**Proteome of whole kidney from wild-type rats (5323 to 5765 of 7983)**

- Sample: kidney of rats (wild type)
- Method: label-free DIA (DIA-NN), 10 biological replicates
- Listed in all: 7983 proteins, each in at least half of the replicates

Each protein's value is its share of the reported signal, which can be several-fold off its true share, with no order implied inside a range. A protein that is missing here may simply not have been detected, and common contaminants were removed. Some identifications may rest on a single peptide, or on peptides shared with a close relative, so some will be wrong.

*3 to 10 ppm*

| gene name | description |
| --- | --- |
| 6430548M08Rikl | RIKEN cDNA 6430548M08 gene like |
| A0A0G2JZV7 |  |
| Aagab | Alpha- and gamma-adaptin-binding protein p34 |
| Abcc1 | Multidrug resistance-associated protein 1 |
| Abcd1 | ATP-binding cassette sub-family D member 1 |
| Abcd4 | ATP binding cassette subfamily D member 4 |
| Abi2 | Abl-interactor 2 |
| Adam9 | ADAM metallopeptidase domain 9 |
| Adap1 | ArfGAP with dual PH domains 1 |
| Adgrl2 | Adhesion G protein-coupled receptor L2 |
| Agpat2 | 1-acyl-sn-glycerol-3-phosphate acyltransferase |
| Alkbh5 | RNA demethylase ALKBH5 |
| Anapc4 | Anaphase-promoting complex subunit 4 |
| Anapc5 | Anaphase-promoting complex subunit 5 |
| Ank1 | Ankyrin 1 |
| Ankib1 | Ankyrin repeat and IBR domain-containing protein 1 |
| Anxa9 | Annexin |
| Ap3s1 | Adaptor related protein complex 3 subunit sigma 1 |
| Apba3 | Amyloid-beta A4 precursor protein-binding family A member 3 |
| Arap1 | Arf-GAP with Rho-GAP domain, ANK repeat and PH domain-containing protein 1 |
| Arfip2 | Arfaptin-2 |
| Arhgap21 | Rho GTPase-activating protein 21 |
| Arhgap22 | Rho GTPase activating protein 22 |
| Arhgef6 | Rho guanine nucleotide exchange factor 6 |
| Armc9 | LisH domain-containing protein ARMC9 |
| Arrdc1 | Arrestin domain-containing protein 1 |
| Asap1 | Arf-GAP with SH3 domain, ANK repeat and PH domain-containing protein 1 |
| Ascc3 | Activating signal cointegrator 1 complex subunit 3 |
| Atp8a1 | Phospholipid-transporting ATPase |
| Atp9b | Probable phospholipid-transporting ATPase IIB |
| Atrx | Transcriptional regulator ATRX |
| B4gat1 | Beta-1,4-glucuronyltransferase 1 |
| Baiap2l2 | BAR/IMD domain-containing adapter protein 2-like 2 |
| Bbs1 |  |
| Bicd2 | Bicaudal D homolog 2 (Drosophila) |
| Blnk | B-cell linker protein |
| Bloc1s6 | Biogenesis of lysosome-related organelles complex 1 subunit 6 |
| Borcs6 | BLOC-1-related complex subunit 6 |
| Brix1 | Ribosome biogenesis protein BRX1 homolog |
| Bst1 | ADP-ribosyl cyclase/cyclic ADP-ribose hydrolase 2 |
| Bud31 | Protein BUD31 homolog |
| C2cd5 | C2 calcium-dependent domain containing 5 |
| C5 | Complement C5 |
| C8a | Complement C8 alpha chain |
| Camlg | Guided entry of tail-anchored proteins factor CAMLG |
| Car7 |  |
| Casp9 | Caspase-9 |
| Casq1 | Calsequestrin-1 |
| Cbfb | Core-binding factor subunit beta |
| Ccbe1 |  |
| Ccdc186 | Coiled-coil domain containing 186 |
| Ccdc32 | Coiled-coil domain-containing protein 32 |
| Ccdc9 | Coiled-coil domain containing 9 |
| Ccm2 | CCM2 scaffold protein |
| Cd93 | Complement component C1q receptor |
| Cdc40 |  |
| Cdk9 | Cyclin-dependent kinase 9 |
| Cfap20 | Cilia and flagella associated protein 20 |
| Cfap36 | Cilia- and flagella-associated protein 36 |
| Chd2 | Chromodomain helicase DNA binding protein 2 |
| Chmp2b | Charged multivesicular body protein 2B |
| Clcnka | Chloride channel protein ClC-Ka |
| Cldnd1 | Claudin domain containing 1 |
| Clec14a | C-type lectin domain family 14 member A |
| Clptm1l | Lipid scramblase CLPTM1L |
| Cnot11 | CCR4-NOT transcription complex subunit 11 |
| Cobl | Protein cordon-bleu |
| Coil | Coilin |
| Col5a1 | Collagen alpha-1(V) chain |
| Colec12 | Collectin-12 |
| Cpsf4 | Cleavage and polyadenylation specificity factor subunit 4 |
| Crtc2 | CREB-regulated transcription coactivator 2 |
| Cspg4 | Chondroitin sulfate proteoglycan 4 |
| Ctu2 | Cytoplasmic tRNA 2-thiolation protein 2 |
| Cwc27 | Spliceosome-associated protein CWC27 homolog |
| Cyb5r4 | Cytochrome b5 reductase 4 |
| Cybrd1 | Plasma membrane ascorbate-dependent reductase CYBRD1 |
| Cyp2c55 | Cytochrome P450 2C55 |
| Cyp2t1 | unspecific monooxygenase |
| Cyp4f6 | Cytochrome P450 4F6 |
| D3ZJU3 |  |
| Dab2ip | Disabled homolog 2-interacting protein |
| Dach1 | Dachshund family transcription factor 1 |
| Dact2 | Dishevelled-binding antagonist of beta-catenin 2 |
| Daglb | Diacylglycerol lipase-beta |
| Dapk3 | Death-associated protein kinase 3 |
| Dcaf7 |  |
| Ddhd2 | DDHD domain containing 2 |
| Ddx41 |  |
| Ddx47 | Probable ATP-dependent RNA helicase DDX47 |
| Dhcr24 | Delta(24)-sterol reductase |
| Dhrs13 |  |
| Dhx36 | ATP-dependent DNA/RNA helicase DHX36 |
| Dmap1 | DNA methyltransferase 1-associated protein 1 |
| Dnajb14 | DnaJ homolog subfamily B member 14 |
| Dnajc1 | DnaJ homolog subfamily C member 1 |
| Dpf2 | Double PHD fingers 2 |
| Dph2 | 2-(3-amino-3-carboxypropyl)histidine synthase subunit 2 |
| Dph3 |  |
| Dtna | Dystrobrevin |
| Ebp | 3-beta-hydroxysteroid-Delta(8),Delta(7)-isomerase |
| Ece1 | Endothelin-converting enzyme 1 |
| Egfr | Receptor protein-tyrosine kinase |
| Eif1 | Eukaryotic translation initiation factor 1 |
| Eif4e2 | Cholinergic receptor nicotinic gamma subunit |
| Eif4ebp1 | Eukaryotic translation initiation factor 4E-binding protein 1 |
| Eral1 | GTPase Era, mitochondrial |
| Exd2 | Exonuclease 3'-5' domain-containing protein 2 |
| Exosc7 | Ribosomal RNA-processing protein 42 |
| Exosc8 | Exosome complex component RRP43 |
| Exosc9 | Exosome complex component RRP45 |
| Faah | Fatty-acid amide hydrolase 1 |
| Fam120b | Constitutive coactivator of peroxisome proliferator-activated receptor gamma |
| Fam171a1 | Family with sequence similarity 171, member A1 |
| Fam210b |  |
| Fam32a | Protein FAM32A |
| Fam49a |  |
| Fbp2 | Fructose-1,6-bisphosphatase isozyme 2 |
| Fbxo3 | F-box only protein 3 |
| Fcn1 | Ficolin-1 |
| Fgfr1op2 | FGFR1 oncogene partner 2 homolog |
| Fhip2a | FHF complex subunit HOOK interacting protein 2A |
| Fhip2b | FHF complex subunit HOOK interacting protein 2B |
| Filip1 | Filamin-A-interacting protein 1 |
| Fip1l1 | Pre-mRNA 3'-end-processing factor FIP1 |
| Fitm2 | Fat storage-inducing transmembrane protein 2 |
| Flcn | Folliculin |
| Foxo6 | Forkhead box O6 |
| Frg1 | Protein FRG1 |
| Fut8 | Alpha-(1,6)-fucosyltransferase |
| Galnt11 | Polypeptide N-acetylgalactosaminyltransferase 11 |
| Galnt7 | N-acetylgalactosaminyltransferase 7 |
| Get1 | Guided entry of tail-anchored proteins factor 1 |
| Gjb1 | Gap junction beta-1 protein |
| Gkap1 | G kinase-anchoring protein 1 |
| Gldc | Glycine cleavage system P protein |
| Gnl3 | Guanine nucleotide-binding protein-like 3 |
| Golm1 | Golgi membrane protein 1 |
| Grb10 | Growth factor receptor-bound protein 10 |
| Grk6 | G protein-coupled receptor kinase 6 |
| Grtp1 | Growth hormone-regulated TBC protein 1 |
| Grwd1 | Glutamate-rich WD repeat-containing protein 1 |
| Gsta5 | Glutathione S-transferase alpha-5 |
| Gtf2e2 | Transcription initiation factor IIE subunit beta |
| Guca2a | Guanylin |
| Hao1 | 2-Hydroxyacid oxidase 1 |
| Heca | Hdc homolog, cell cycle regulator |
| Herc1 | HECT and RLD domain containing E3 ubiquitin protein ligase family member 1 |
| Herc2 | E3 ubiquitin-protein ligase HERC2 |
| Hmgn1 | High-mobility group nucleosome binding domain 1 |
| Hmgxb4 | High mobility group protein 2-like 1 |
| Hook2 | Hook microtubule-tethering protein 2 |
| Hoxb8/Hoxc8 | Homeobox protein Hox-B8 |
| Hpgd | 15-hydroxyprostaglandin dehydrogenase [NAD(+)] |
| Hs6st1 | Heparan-sulfate 6-O-sulfotransferase |
| Hspa1l | Heat shock 70 kDa protein 1-like |
| Hspbp1 | Hsp70-binding protein 1 |
| Icmt | Protein-S-isoprenylcysteine O-methyltransferase |
| Ier3ip1 | Immediate early response 3-interacting protein 1 |
| Ifit2 | Interferon-induced protein with tetratricopeptide repeats 2 |
| Ifitm2 | Interferon induced transmembrane protein 3 |
| Ift122 | Intraflagellar transport protein 122 homolog |
| Ift22 | Intraflagellar transport protein 22 homolog |
| Ift56 | Intraflagellar transport protein 56 |
| Igf1r | Insulin-like growth factor 1 receptor |
| Igsf5 | Immunoglobulin superfamily member 5 |
| Il6st | Interleukin-6 receptor subunit beta |
| Ilrun | Protein ILRUN |
| Immp1l | Mitochondrial inner membrane protease subunit |
| Inppl1 | Phosphatidylinositol 3,4,5-trisphosphate 5-phosphatase 2 |
| Ints1 | Integrator complex subunit 1 |
| Ints11 | Integrator complex subunit 11 |
| Ints5 | Integrator complex subunit 5 |
| Ints7 | Integrator complex subunit 7 |
| Ip6k1 | Inositol hexakisphosphate kinase 1 |
| Ipo11 |  |
| Irak4 | Interleukin-1 receptor-associated kinase 4 |
| Islr | Immunoglobulin superfamily containing leucine-rich repeat protein |
| Jak1 | Tyrosine-protein kinase |
| Jpt1 | Jupiter microtubule associated homolog 1 |
| Katnal1 | Katanin p60 ATPase-containing subunit A-like 1 |
| Kctd17 | Potassium channel tetramerization domain containing 17 |
| Kdsr | 3-ketodihydrosphingosine reductase |
| Kifc1 | Kinesin-like protein KIFC1 |
| Krtcap2 | Dolichyl-diphosphooligosaccharide--protein glycosyltransferase subunit KCP2 |
| L1cam | Neural cell adhesion molecule L1 |
| Larp4 | La ribonucleoprotein 4 |
| Limd1 | LIM domain-containing protein 1 |
| Lmbrd1 | Lysosomal cobalamin transport escort protein LMBD1 |
| Lmbrd2 | LMBR1 domain containing 2 |
| Lmf1 | Lipase maturation factor |
| Lmod1 | Leiomodin-1 |
| LOC100912042 |  |
| LOC102546572 | Zinc finger protein 709-like |
| LOC681367 |  |
| Lpin1 | phosphatidate phosphatase |
| Lpl | Lipoprotein lipase |
| Lrg1 | Leucine-rich alpha-2-glycoprotein 1 |
| Lrrc25 | Leucine rich repeat containing 25 |
| Lrrc8a | Volume-regulated anion channel subunit LRRC8A |
| Lsg1 | Large subunit GTPase 1 homolog |
| Lsm14b | LSM family member 14B |
| Ltv1 | Protein LTV1 homolog |
| M0RA79 |  |
| Maea | E3 ubiquitin-protein transferase MAEA |
| Maged2 | Melanoma-associated antigen D1 |
| Map4k5 | Mitogen-activated protein kinase kinase kinase kinase |
| Marveld2 |  |
| Matn2 | Matrilin 2 |
| Mcm7 |  |
| Mcrip2 | MAPK regulated co-repressor interacting protein 2 |
| Med23 | Mediator of RNA polymerase II transcription subunit 23 |
| Med30 | Mediator of RNA polymerase II transcription subunit 30 |
| Mfsd1 | Lysosomal dipeptide transporter MFSD1 |
| Mid1 | E3 ubiquitin-protein ligase Midline-1 |
| Mindy1 | Ubiquitin carboxyl-terminal hydrolase MINDY-1 |
| Mindy2 | Ubiquitin carboxyl-terminal hydrolase |
| Mink1 | Misshapen-like kinase 1 |
| Mkln1 | Muskelin |
| Mon1a | Vacuolar fusion protein MON1 homolog |
| Mrm3 | Mitochondrial rRNA methyltransferase 3 |
| Mrpl30 | Large ribosomal subunit protein uL30m |
| Mrpl33 | Large ribosomal subunit protein bL33m |
| Mrpl35 | Large ribosomal subunit protein bL35m |
| Mrpl51 | Large ribosomal subunit protein mL51 |
| Mrps12 | Small ribosomal subunit protein uS12m |
| Mrps21 | Mitochondrial ribosomal protein S21 |
| Mta1 | Metastasis-associated protein MTA1 |
| Mtfmt | Methionyl-tRNA formyltransferase, mitochondrial |
| Mtfr1 | Mitochondrial fission regulator 1 |
| Mtmr11 | Myotubularin related protein 11 |
| Mtmr3 | Phosphatidylinositol-3,5-bisphosphate 3-phosphatase MTMR3 |
| Mto1 | 5-taurinomethyluridine-[tRNA] synthase subunit MTO1, mitochondrial |
| Mtpap | Mitochondrial poly(A) polymerase |
| Mtrr | Methionine synthase reductase |
| Mtus1 | Growth factor inhibitor |
| Myl6bl1 | Myosin light chain 6B like 1 |
| Naa38 |  |
| Naaa | N-acylethanolamine-hydrolyzing acid amidase |
| Nbn | Nibrin |
| Ncaph | Condensin complex subunit 2 |
| Neb | Nebulin |
| Nectin1 | Nectin-1 |
| Nelfb | Negative elongation factor complex member B |
| Nelfe | Negative elongation factor E |
| Nf2 | Merlin |
| Nhs | NHS actin remodeling regulator |
| Nipbl | Nipped-B protein |
| Nmnat1 | Nicotinamide-nucleotide adenylyltransferase |
| Nos3 | Nitric oxide synthase |
| Nprl2 | NPR2-like, GATOR1 complex subunit |
| Nras | GTPase NRas |
| Nrg1 | Pro-neuregulin-1, membrane-bound isoform |
| Nt5c | 5', 3'-nucleotidase, cytosolic |
| Nt5dc3 | 5'-nucleotidase domain containing 3 |
| Ntn4 | Netrin-4 |
| Nudt1 | Oxidized purine nucleoside triphosphate hydrolase |
| Oard1 |  |
| Obp1f | Odorant binding protein I f |
| Osgepl1 | tRNA N6-adenosine threonylcarbamoyltransferase, mitochondrial |
| Otof | Otoferlin |
| Patl1 | Protein PAT1 homolog 1 |
| Pcbp3 | Poly(RC) binding protein 3 |
| Pcf11 | Pre-mRNA cleavage complex 2 protein Pcf11 |
| Pde4c |  |
| Peak1 | Inactive tyrosine-protein kinase PEAK1 |
| Peli2 | E3 ubiquitin-protein ligase pellino homolog |
| Pelp1 | Proline-, glutamic acid- and leucine-rich protein 1 |
| Pet100 | PET100 cytochrome c oxidase chaperone |
| Pex10 | Peroxisome biogenesis factor 10 |
| Pex16 | Peroxisomal membrane protein PEX16 |
| Phactr1 | Phosphatase and actin regulator 1 |
| Phf3 | PHD finger protein 3 |
| Phkg2 | Phosphorylase b kinase gamma catalytic chain, liver/testis isoform |
| Pi16 | Peptidase inhibitor 16 |
| Pigq | Phosphatidylinositol glycan anchor biosynthesis, class Q |
| Pih1d1 | PIH1 domain-containing protein 1 |
| Plcb4 | 1-phosphatidylinositol 4,5-bisphosphate phosphodiesterase beta-4 |
| Plekho2 | Pleckstrin homology domain containing O2 |
| Poglut2 | Protein O-glucosyltransferase 2 |
| Polr2h | DNA-directed RNA polymerases I, II, and III subunit RPABC3 |
| Pomgnt2 | Protein O-linked-mannose beta-1,4-N-acetylglucosaminyltransferase 2 |
| Pon1 | Serum paraoxonase/arylesterase 1 |
| Pou3f3 | POU domain, class 3, transcription factor 3 |
| Ppil4 | Peptidyl-prolyl cis-trans isomerase |
| Ppip5k1 | Inositol hexakisphosphate and diphosphoinositol-pentakisphosphate kinase 1 |
| Ppp1r10 | Serine/threonine-protein phosphatase 1 regulatory subunit 10 |
| Ppp1r16b | Protein phosphatase 1 regulatory inhibitor subunit 16B |
| Ppt2 | Lysosomal thioesterase PPT2 |
| Prkcz | Protein kinase C zeta type |
| Prmt3 | Protein arginine N-methyltransferase 3 |
| Prodh2 |  |
| Prpf38a | Pre-mRNA-splicing factor 38B |
| Prpf39 | Pre-mRNA-processing factor 39 |
| Prr15l | Proline rich 15-like |
| Ptpn3 | Tyrosine-protein phosphatase non-receptor type |
| Pum2 | Pumilio RNA-binding family member 2 |
| Pwp1 | PWP1 homolog, endonuclein |
| Pwp2 | Periodic tryptophan protein 2 homolog |
| Q6AY72 | UPF0449 protein C19orf25 homolog |
| Qsox2 | Sulfhydryl oxidase |
| Rab27b | Ras-related protein Rab-27B |
| Rab28 | Ras-related protein Rab-28 |
| Rab3b | Ras-related protein Rab-3B |
| Rabgef1 |  |
| Rad54l2 | RAD54 like 2 |
| Raf1 | RAF proto-oncogene serine/threonine-protein kinase |
| Rap2a |  |
| Rap2c | Ras-related protein Rap-2 |
| Rasa3 | Ras GTPase-activating protein 3 |
| Rassf8 | Ras association domain family member 8 |
| Rbck1 | RanBP-type and C3HC4-type zinc finger-containing protein 1 |
| Rbm24 | RNA-binding protein 24 |
| Rbm33 | RNA-binding protein 33 |
| Rbm45 | RNA-binding protein 45 |
| Rbm5 | RNA-binding protein 5 |
| Rbsn | Rabenosyn, RAB effector |
| RGD1559575 | Similar to novel protein |
| Rgl3 |  |
| Rhbdd1 | Rhomboid-related protein 4 |
| Rilpl2 | RILP-like protein 2 |
| Ripor1 | Rho family-interacting cell polarization regulator 1 |
| Rnf40 | E3 ubiquitin-protein ligase BRE1B |
| Rnls | Renalase |
| Rpa3 | Replication protein A3 |
| Rpap3 | RNA polymerase II-associated protein 3 |
| Rpl7l1 | Ribosomal protein L7-like 1 |
| Rps6ka5 | non-specific serine/threonine protein kinase |
| Rpusd2 | RNA pseudouridine synthase domain containing 2 |
| Rsf1 | Remodeling and spacing factor 1 |
| RT1-DMb | Hla-dmb protein |
| Rtkn | Rhotekin |
| Rusf1 | RUS family member 1 |
| Rwdd2b |  |
| Saa4 | Hermansky-Pudlak syndrome 5 protein homolog |
| Sap130 | Sin3A associated protein 130 |
| Sap30l | Histone deacetylase complex subunit SAP30L |
| Scaf1 | Splicing factor, arginine/serine-rich 19 |
| Scaf11 | SR-related CTD-associated factor 11 |
| Scrn1 | Secernin-1 |
| Scyl3 | SCY1 like pseudokinase 3 |
| Sde2 | UBL fusion protein SDE2 |
| Setd7 | Histone-lysine N-methyltransferase SETD7 |
| Sftpa1 | Pulmonary surfactant-associated protein A |
| Shoc2 | Leucine-rich repeat protein SHOC-2 |
| Sik2 | non-specific serine/threonine protein kinase |
| Slc15a2 | Solute carrier family 15 member 2 |
| Slc15a4 | Solute carrier family 15 member 4 |
| Slc1a5 | Amino acid transporter |
| Slc20a2 | Sodium-dependent phosphate transporter 2 |
| Slc25a48 | Solute carrier family 25 member 48 |
| Slc35b3 | Adenosine 3'-phospho 5'-phosphosulfate transporter 2 |
| Slc39a8 | Metal cation symporter ZIP8 |
| Slc4a9 | Anion exchange protein |
| Slc6a12 | Sodium- and chloride-dependent betaine transporter |
| Slc6a6 | Sodium- and chloride-dependent taurine transporter |
| Slc7a5 | Large neutral amino acids transporter small subunit 1 |
| Smarcd1 | SWI/SNF related, matrix associated, actin dependent regulator of chromatin, subfamily d, member 1 |
| Smim15 | Small integral membrane protein 15 |
| Smim45 | Small integral membrane protein 45 |
| Smoc2 | SPARC related modular calcium binding 2 |
| Smpd1 | Sphingomyelin phosphodiesterase |
| Smpdl3a | Cyclic GMP-AMP phosphodiesterase SMPDL3A |
| Smpx | Small muscular protein |
| Snx21 |  |
| Snx24 | Sorting nexin-24 |
| Sp3 | Sp3 transcription factor |
| Spa17 |  |
| Spag7 | Sperm-associated antigen 7 |
| Spats2 | Spermatogenesis associated, serine-rich 2 |
| Spint1 | Kunitz-type protease inhibitor 1 |
| Srcin1 | SRC kinase signaling inhibitor 1 |
| Srfbp1 | Serum response factor-binding protein 1 |
| Ssh3 | Protein phosphatase Slingshot homolog 3 |
| Ssna1 | SS nuclear autoantigen 1 |
| Ssu72 | RNA polymerase II subunit A C-terminal domain phosphatase SSU72 |
| Stard3 |  |
| Stk11 | Serine/threonine-protein kinase STK11 |
| Stradb | STE20-related kinase adapter protein beta |
| Stx5 | Syntaxin-5 |
| Stxbp4 | Syntaxin binding protein 4 |
| Syngap1 | Ras/Rap GTPase-activating protein SynGAP |
| Syngr2 | Synaptogyrin-2 |
| Synm | Synemin |
| Tanc2 | Protein TANC2 |
| Tbc1d1 | TBC1 domain family member 1 |
| Tbc1d14 | TBC1 domain family member 14 |
| Tbk1 | Serine/threonine-protein kinase TBK1 |
| Tcp11l1 | T-complex 11 like 1 |
| Terf2 | Telomeric repeat-binding factor |
| Tfb2m | Dimethyladenosine transferase 2, mitochondrial |
| Thbs4 | Thrombospondin-4 |
| Thnsl1 | Threonine synthase-like 1 |
| Timmdc1 | Complex I assembly factor TIMMDC1, mitochondrial |
| Tlcd1 | TLC domain-containing protein 1 |
| Tmco4 | Transmembrane and coiled-coil domain-containing protein 4 |
| Tmed8 |  |
| Tmem139 |  |
| Tmem14c | Transmembrane protein 14C |
| Tmem263 | RGD1563325 protein |
| Tmem52b | Transmembrane protein 52B |
| Tmem63b | Transmembrane protein 63B |
| Tmem72 | Transmembrane protein 72 |
| Tmod1 | Tropomodulin-1 |
| Tomm40l | Mitochondrial import receptor subunit TOM40B |
| Tor1a | Torsin-1A |
| Tox4 | TOX high mobility group box family member 4 |
| Tppp | Tubulin polymerization-promoting protein |
| Traf7 | E3 ubiquitin-protein ligase TRAF7 |
| Trim21 | E3 ubiquitin-protein ligase TRIM21 |
| Trim32 | E3 ubiquitin-protein ligase TRIM32 |
| Trim33 | E3 ubiquitin-protein ligase TRIM33 |
| Trim47 | E3 ubiquitin-protein ligase TRIM47 |
| Trip4 | Thyroid hormone receptor interactor 4 |
| Trmt13 | tRNA:m(4)X modification enzyme TRM13 |
| Trmt5 | tRNA (guanine(37)-N1)-methyltransferase |
| Tspan33 | Tetraspanin |
| Tspan5 | Tetraspanin-5 |
| Ttc33 |  |
| Ttyh3 | Protein tweety homolog |
| Tuba1a | Tubulin alpha-1A chain |
| Tyw3 | tRNA wybutosine-synthesizing protein 3 homolog |
| Uap1 | UDP-N-acetylglucosamine pyrophosphorylase 1 |
| Ubap1 | Ubiquitin-associated protein 1 |
| Ube2j1 | Ubiquitin-conjugating enzyme E2, J1 |
| Ube3b | Ubiquitin-protein ligase E3B |
| Ubl7 | Ubiquitin-like protein 7 |
| Ucp1 | Mitochondrial brown fat uncoupling protein 1 |
| Urgcp | Upregulator of cell proliferation |
| Usp16 | Ubiquitin carboxyl-terminal hydrolase 16 |
| Vangl1 |  |
| Virma | Vir like m6A methyltransferase associated |
| Vps13d | Vacuolar protein sorting 13 homolog D |
| Vrk1 | Serine/threonine-protein kinase VRK1 |
| Wdr70 | WD repeat-containing protein 70 |
| Wdr89 | WD repeat-containing protein 89 |
| Xab2 | Pre-mRNA-splicing factor SYF1 |
| Xpo5 | Exportin-5 |
| Yif1b | Protein YIF1B |
| Zfand2b | AN1-type zinc finger protein 2B |
| Zgpat | Zinc finger CCCH-type with G patch domain-containing protein |
| Znf148 | Zinc finger protein 148 |
| Zng1 | Zinc-regulated GTPase metalloprotein activator 1 |